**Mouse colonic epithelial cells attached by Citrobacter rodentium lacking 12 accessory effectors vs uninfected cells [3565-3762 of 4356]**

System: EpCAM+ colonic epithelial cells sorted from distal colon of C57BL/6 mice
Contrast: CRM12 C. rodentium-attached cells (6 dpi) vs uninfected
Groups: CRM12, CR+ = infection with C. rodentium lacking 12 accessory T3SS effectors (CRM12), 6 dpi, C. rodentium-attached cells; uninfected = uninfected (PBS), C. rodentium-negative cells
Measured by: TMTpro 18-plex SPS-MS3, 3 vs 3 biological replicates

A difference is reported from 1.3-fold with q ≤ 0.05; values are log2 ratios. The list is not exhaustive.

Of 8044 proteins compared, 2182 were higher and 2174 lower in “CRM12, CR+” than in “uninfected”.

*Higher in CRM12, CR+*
symbol	protein_name	log2_fold_change	replicates_agreeing	q
Orc2	Origin recognition complex subunit 2	+0.5	3/3	0.01
Med14	Mediator of RNA polymerase II transcription subunit 14	+0.5	3/3	0.002
Kct2	Keratinocyte-associated transmembrane protein 2	+0.5	3/3	0.002
Cers6	Ceramide synthase 6	+0.5	3/3	0.003
Morf4l2	Mortality factor 4-like protein 2	+0.5	3/3	0.02
Lonp2	Lon protease homolog 2, peroxisomal	+0.5	3/3	0.0009
Atl2	Atlastin-2	+0.5	3/3	0.001
Paat	ATPase PAAT	+0.5	3/3	0.04
Mospd1	Motile sperm domain-containing protein 1	+0.5	3/3	0.007
Arl6ip1	ADP-ribosylation factor-like protein 6-interacting protein 1	+0.5	3/3	0.002
B3galt4	Beta-1,3-galactosyltransferase 4	+0.5	3/3	0.005
Tap1	Antigen peptide transporter 1	+0.5	3/3	0.002
Abcc4	ATP-binding cassette sub-family C member 4	+0.5	3/3	0.0009
Sc5d	Lathosterol oxidase	+0.5	3/3	0.003
Adam17	Disintegrin and metalloproteinase domain-containing protein 17	+0.5	3/3	0.005
Prmt3	Protein arginine N-methyltransferase 3	+0.5	3/3	0.007
Ehmt1	Histone-lysine N-methyltransferase EHMT1	+0.5	3/3	0.007
Pmvk	Phosphomevalonate kinase	+0.5	3/3	0.005
Papolg	Poly(A) polymerase gamma	+0.5	3/3	0.04
Kif11	Kinesin-like protein KIF11	+0.5	3/3	0.004
Pi4k2b	Phosphatidylinositol 4-kinase type 2-beta	+0.5	3/3	0.001
Npm1	Nucleophosmin	+0.5	3/3	0.001
Slc3a2	Amino acid transporter heavy chain SLC3A2	+0.5	3/3	0.002
Nme6	Nucleoside diphosphate kinase 6	+0.5	3/3	0.03
Sbno2	Protein strawberry notch homolog 2	+0.5	3/3	0.009
Rab3d	Ras-related protein Rab-3D	+0.5	3/3	0.001
Manf	Mesencephalic astrocyte-derived neurotrophic factor	+0.5	3/3	0.003
Maco1	Macoilin	+0.5	3/3	0.007
Foxred1	FAD-dependent oxidoreductase domain-containing protein 1	+0.5	3/3	0.0009
Saysd1	SAYSvFN domain-containing protein 1	+0.5	3/3	0.002
Arid1b	AT-rich interactive domain-containing protein 1B	+0.5	3/3	0.01
Q5XFZ0	UPF0711 protein C18orf21 homolog	+0.5	3/3	0.02
Bscl2	Seipin	+0.5	3/3	0.02
Sppl2b	Signal peptide peptidase-like 2B	+0.5	3/3	0.03
Nr1h4	Bile acid receptor	+0.5	3/3	0.004
Cdc5l	Cell division cycle 5-like protein	+0.5	3/3	0.004
Med24	Mediator of RNA polymerase II transcription subunit 24	+0.5	3/3	0.003
Myof	Myoferlin	+0.5	3/3	0.001
Dpf2	Zinc finger protein ubi-d4	+0.5	3/3	0.002
Ncoa5	Nuclear receptor coactivator 5	+0.5	3/3	0.003
Ncor1	Nuclear receptor corepressor 1	+0.5	3/3	0.003
Card11	Caspase recruitment domain-containing protein 11	+0.5	3/3	0.03
Yju2	Splicing factor YJU2	+0.5	3/3	0.005
Dnajc2	DnaJ homolog subfamily C member 2	+0.5	3/3	0.002
Pgcka1	PDCD10 and GCKIII kinases-associated protein 1	+0.5	3/3	0.01
Frk	Tyrosine-protein kinase FRK	+0.5	3/3	0.002
Q91Z58	Uncharacterized protein C6orf132 homolog	+0.5	3/3	0.001
Calr	Calreticulin	+0.5	3/3	0.001
Gpld1	Phosphatidylinositol-glycan-specific phospholipase D	+0.5	3/3	0.03
Med17	Mediator of RNA polymerase II transcription subunit 17	+0.5	3/3	0.002
Eif4e2	Eukaryotic translation initiation factor 4E type 2	+0.5	3/3	0.01
Pgam5	Serine/threonine-protein phosphatase PGAM5, mitochondrial	+0.5	3/3	0.004
Svil	Supervillin	+0.5	3/3	0.02
Mrm2	rRNA methyltransferase 2, mitochondrial	+0.5	3/3	0.01
Ugcg	Ceramide glucosyltransferase	+0.5	3/3	0.03
Cpsf4	Cleavage and polyadenylation specificity factor subunit 4	+0.5	3/3	0.01
Rrn3	RNA polymerase I-specific transcription initiation factor RRN3	+0.5	3/3	0.02
Dmap1	DNA methyltransferase 1-associated protein 1	+0.5	3/3	0.005
Ints4	Integrator complex subunit 4	+0.5	3/3	0.006
Slc39a10	Zinc transporter ZIP10	+0.5	3/3	0.03
Ino80	Chromatin-remodeling ATPase INO80	+0.5	3/3	0.001
Sptan1	Spectrin alpha chain, non-erythrocytic 1	+0.5	3/3	0.002
Med20	Mediator of RNA polymerase II transcription subunit 20	+0.5	3/3	0.003
Hira	Protein HIRA	+0.5	3/3	0.001
Thoc7	THO complex subunit 7 homolog	+0.5	3/3	0.004
Chd9	Chromodomain-helicase-DNA-binding protein 9	+0.5	3/3	0.003
Cul4b	Cullin-4B	+0.5	3/3	0.002
Numa1	Nuclear mitotic apparatus protein 1	+0.5	3/3	0.02
Serinc2	Serine incorporator 2	+0.5	3/3	0.01
Smarcc2	SWI/SNF complex subunit SMARCC2	+0.5	3/3	0.002
Tlr1	Toll-like receptor 1	+0.5	3/3	0.007
Ngp	Neutrophilic granule protein	+0.5	3/3	0.04
Hsd17b7	3-keto-steroid reductase/17-beta-hydroxysteroid dehydrogenase 7	+0.5	3/3	0.002
Tor1aip2	Torsin-1A-interacting protein 2	+0.5	3/3	0.002
Pex14	Peroxisomal membrane protein PEX14	+0.5	3/3	0.003
Tlcd3a	TLC domain-containing protein 3A	+0.5	3/3	0.03
Matr3	Matrin-3	+0.5	3/3	0.001
Sgo2a	Shugoshin 2A	+0.5	3/3	0.02
Kctd3	BTB/POZ domain-containing protein KCTD3	+0.5	3/3	0.007
Arid4b	AT-rich interactive domain-containing protein 4B	+0.5	3/3	0.008
Exd2	Exonuclease 3'-5' domain-containing protein 2	+0.5	3/3	0.002
DSCC1	Sister chromatid cohesion protein DCC1	+0.5	3/3	0.02
Tbc1d30	TBC1 domain family member 30	+0.5	3/3	0.03
Ssh2	Protein phosphatase Slingshot homolog 2	+0.5	3/3	0.001
Ddx10	Probable ATP-dependent RNA helicase DDX10	+0.5	3/3	0.002
Tfb2m	Dimethyladenosine transferase 2, mitochondrial	+0.5	3/3	0.003
Mfsd1	Lysosomal dipeptide transporter MFSD1	+0.5	3/3	0.03
Pigs	GPI-anchor transamidase component PIGS	+0.5	3/3	0.001
Sap30	Histone deacetylase complex subunit SAP30	+0.5	3/3	0.02
Ube2i	SUMO-conjugating enzyme UBC9	+0.5	3/3	0.01
Ddrgk1	DDRGK domain-containing protein 1	+0.5	3/3	0.003
Atp1b3	Sodium/potassium-transporting ATPase subunit beta-3	+0.5	3/3	0.003
Sptlc2	Serine palmitoyltransferase 2	+0.5	3/3	0.001
Cwh43	PGAP2-interacting protein	+0.5	3/3	0.01
Dnttip1	Deoxynucleotidyltransferase terminal-interacting protein 1	+0.5	3/3	0.007
Baz2b	Bromodomain adjacent to zinc finger domain protein 2B	+0.5	3/3	0.002
Mavs	Mitochondrial antiviral-signaling protein	+0.5	3/3	0.007
Gna14	Guanine nucleotide-binding protein subunit alpha-14	+0.5	3/3	0.003
Tysnd1	Peroxisomal leader peptide-processing protease	+0.5	3/3	0.006

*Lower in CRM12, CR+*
gene	protein	log2_fold_change	replicates_agreeing	q
Tmem201	Transmembrane protein 201	-0.5	3/3	0.01
Kras	GTPase KRas	-0.5	3/3	0.004
Ankrd27	Ankyrin repeat domain-containing protein 27	-0.5	3/3	0.005
Slc25a13	Electrogenic aspartate/glutamate antiporter SLC25A13, mitochondrial	-0.5	3/3	0.002
Ccdc127	Coiled-coil domain-containing protein 127	-0.5	3/3	0.007
Arhgap12	Rho GTPase-activating protein 12	-0.5	3/3	0.002
Nek1	Serine/threonine-protein kinase Nek1	-0.5	3/3	0.009
Mtor	Serine/threonine-protein kinase mTOR	-0.5	3/3	0.0009
Oga	Protein O-GlcNAcase	-0.5	3/3	0.002
Ndufs8	NADH dehydrogenase [ubiquinone] iron-sulfur protein 8, mitochondrial	-0.5	3/3	0.002
Plpp2	Phospholipid phosphatase 2	-0.5	3/3	0.01
Bcl2l13	Bcl-2-like protein 13	-0.5	3/3	0.008
Snf8	Vacuolar-sorting protein SNF8	-0.5	3/3	0.002
Pdpk1	3-phosphoinositide-dependent protein kinase 1	-0.5	3/3	0.003
Chmp7	Charged multivesicular body protein 7	-0.5	3/3	0.008
Cdhr2	Cadherin-related family member 2	-0.5	3/3	0.005
Pfdn2	Prefoldin subunit 2	-0.5	3/3	0.002
Q8VE95	UPF0598 protein C8orf82 homolog	-0.5	3/3	0.006
Emp2	Epithelial membrane protein 2	-0.5	3/3	0.02
Eif3j2	Eukaryotic translation initiation factor 3 subunit J-B	-0.5	3/3	0.002
Ndufs4	NADH dehydrogenase [ubiquinone] iron-sulfur protein 4, mitochondrial	-0.5	3/3	0.003
Acss1	Acetyl-coenzyme A synthetase 2-like, mitochondrial	-0.5	3/3	0.001
Cnot4	CCR4-NOT transcription complex subunit 4	-0.5	3/3	0.007
Mt-Cyb	Cytochrome b	-0.5	3/3	0.001
Entr1	Endosome-associated-trafficking regulator 1	-0.5	3/3	0.02
Abcb8	Mitochondrial potassium channel ATP-binding subunit	-0.5	3/3	0.001
Arf5	ADP-ribosylation factor 5	-0.5	3/3	0.002
Plcl2	Inactive phospholipase C-like protein 2	-0.5	3/3	0.002
Ptpn11	Tyrosine-protein phosphatase non-receptor type 11	-0.5	3/3	0.005
Ptdss2	Phosphatidylserine synthase 2	-0.5	3/3	0.003
Ndufb8	NADH dehydrogenase [ubiquinone] 1 beta subcomplex subunit 8, mitochondrial	-0.5	3/3	0.003
Msra	Mitochondrial peptide methionine sulfoxide reductase	-0.5	3/3	0.002
Gspt1	Eukaryotic peptide chain release factor GTP-binding subunit ERF3A	-0.5	3/3	0.001
Mtx2	Metaxin-2	-0.5	3/3	0.002
Snrk	SNF-related serine/threonine-protein kinase	-0.5	3/3	0.04
Ngly1	Peptide-N(4)-(N-acetyl-beta-glucosaminyl)asparagine amidase	-0.5	3/3	0.003
Rnmt	mRNA cap guanine-N(7) methyltransferase	-0.5	3/3	0.01
Otulin	Ubiquitin thioesterase otulin	-0.5	3/3	0.003
Ndufc2	NADH dehydrogenase [ubiquinone] 1 subunit C2	-0.5	3/3	0.002
Cox5b	Cytochrome c oxidase subunit 5B, mitochondrial	-0.5	3/3	0.002
Map3k5	Mitogen-activated protein kinase kinase kinase 5	-0.5	3/3	0.003
Hint3	Adenosine 5'-monophosphoramidase HINT3	-0.5	3/3	0.006
Mtmr2	Phosphatidylinositol-3,5-bisphosphate 3-phosphatase MTMR2	-0.5	3/3	0.01
Gsk3b	Glycogen synthase kinase-3 beta	-0.5	3/3	0.006
Uqcrc2	Cytochrome b-c1 complex subunit 2, mitochondrial	-0.5	3/3	0.003
Cldn23	Claudin-23	-0.5	3/3	0.03
Gnas	Guanine nucleotide-binding protein G(s) subunit alpha isoforms XLas	-0.5	3/3	0.006
Comt	Catechol O-methyltransferase	-0.5	3/3	0.001
Mlkl	Mixed lineage kinase domain-like protein	-0.5	3/3	0.003
Lsm1	U6 snRNA-associated Sm-like protein LSm1	-0.5	3/3	0.01
Tspan7	Tetraspanin-7	-0.5	3/3	0.04
Vdac1	Non-selective voltage-gated ion channel VDAC1	-0.5	3/3	0.002
Znf706	Zinc finger protein 706	-0.5	3/3	0.03
Tmem14c	Transmembrane protein 14C	-0.5	3/3	0.004
Jpt2	Jupiter microtubule associated homolog 2	-0.5	3/3	0.005
Oxld1	Oxidoreductase-like domain-containing protein 1	-0.5	3/3	0.002
Ankfy1	Rabankyrin-5	-0.5	3/3	0.002
Dnajc24	DnaJ homolog subfamily C member 24	-0.5	3/3	0.01
Helb	DNA helicase B	-0.5	3/3	0.003
Nr1i2	Nuclear receptor subfamily 1 group I member 2	-0.5	3/3	0.01
Rffl	E3 ubiquitin-protein ligase rififylin	-0.5	3/3	0.04
Pak4	Serine/threonine-protein kinase PAK 4	-0.5	3/3	0.001
Ndufb9	NADH dehydrogenase [ubiquinone] 1 beta subcomplex subunit 9	-0.5	3/3	0.004
Stam2	Signal transducing adapter molecule 2	-0.5	3/3	0.002
Ndufs6	NADH dehydrogenase [ubiquinone] iron-sulfur protein 6, mitochondrial	-0.5	3/3	0.003
Crtc3	CREB-regulated transcription coactivator 3	-0.5	3/3	0.02
Aars1	Alanine--tRNA ligase, cytoplasmic	-0.5	3/3	0.001
Ccar2	Cell cycle and apoptosis regulator protein 2	-0.5	3/3	0.009
Mob3b	MOB kinase activator 3B	-0.5	3/3	0.04
Ndufv1	NADH dehydrogenase [ubiquinone] flavoprotein 1, mitochondrial	-0.5	3/3	0.002
Smcr8	Guanine nucleotide exchange protein SMCR8	-0.5	3/3	0.009
Aifm1	Apoptosis-inducing factor 1, mitochondrial	-0.5	3/3	0.004
Iba57	Iron-sulfur cluster assembly factor IBA57, mitochondrial	-0.5	3/3	0.003
Ipo13	Importin-13	-0.5	3/3	0.02
Hnrnpk	Heterogeneous nuclear ribonucleoprotein K	-0.5	3/3	0.002
Isoc2a	Isochorismatase domain-containing protein 2A	-0.5	3/3	0.001
Zkscan1	Zinc finger protein with KRAB and SCAN domains 1	-0.5	3/3	0.01
Tmem53	Transmembrane protein 53	-0.5	3/3	0.03
Wdr48	WD repeat-containing protein 48	-0.5	3/3	0.001
Lsm12	Protein LSM12	-0.5	3/3	0.008
Ankrd28	Serine/threonine-protein phosphatase 6 regulatory ankyrin repeat subunit A	-0.5	3/3	0.003
Guf1	Translation factor Guf1, mitochondrial	-0.5	3/3	0.002
Nudt13	NAD(P)H pyrophosphatase NUDT13, mitochondrial	-0.5	3/3	0.003
Rac1	Ras-related C3 botulinum toxin substrate 1	-0.5	3/3	0.002
Hmbox1	Homeobox-containing protein 1	-0.5	3/3	0.006
Ndufa2	NADH dehydrogenase [ubiquinone] 1 alpha subcomplex subunit 2	-0.5	3/3	0.002
Ntpcr	Cancer-related nucleoside-triphosphatase homolog	-0.5	3/3	0.002
Retsat	All-trans-retinol 13,14-reductase	-0.5	3/3	0.003
Xk	Endoplasmic reticulum membrane adapter protein XK	-0.5	3/3	0.009
Gne	Bifunctional UDP-N-acetylglucosamine 2-epimerase/N-acetylmannosamine kinase	-0.5	3/3	0.001
Jpt1	Jupiter microtubule associated homolog 1	-0.5	3/3	0.01
Dld	Dihydrolipoyl dehydrogenase, mitochondrial	-0.5	3/3	0.004
Rgl2	Ral guanine nucleotide dissociation stimulator-like 2	-0.5	3/3	0.05
Rasa2	Ras GTPase-activating protein 2	-0.5	3/3	0.002
Tbc1d10b	TBC1 domain family member 10B	-0.5	3/3	0.01
Slc25a3	Solute carrier family 25 member 3	-0.5	3/3	0.002
Mapkap1	Target of rapamycin complex 2 subunit MAPKAP1	-0.5	3/3	0.03
Cep120	Centrosomal protein of 120 kDa	-0.5	3/3	0.005
Eeig1	Early estrogen-induced gene 1 protein	-0.5	3/3	0.04